**Staphylococcus aureus SAOUHSC_01358 AI-2E family transporter**

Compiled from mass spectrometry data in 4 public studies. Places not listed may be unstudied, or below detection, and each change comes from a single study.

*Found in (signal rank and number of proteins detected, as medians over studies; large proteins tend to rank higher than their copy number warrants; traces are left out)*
cultured cells; #800 of 1400 (3 studies, 600 to 930)

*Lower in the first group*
monensin-resistant mutant 2 vs susceptible parent strain [Staphylococcus aureus USA300 JE2 strains grown in Mueller-Hinton broth]: 1.4-fold (n=2)
monensin-resistant mutant 3 vs susceptible parent strain [Staphylococcus aureus USA300 JE2 strains grown in Mueller-Hinton broth]: 1.6-fold (n=2)
monensin-resistant mutant 4 vs susceptible parent strain [Staphylococcus aureus USA300 JE2 strains grown in Mueller-Hinton broth]: 1.4-fold (n=2)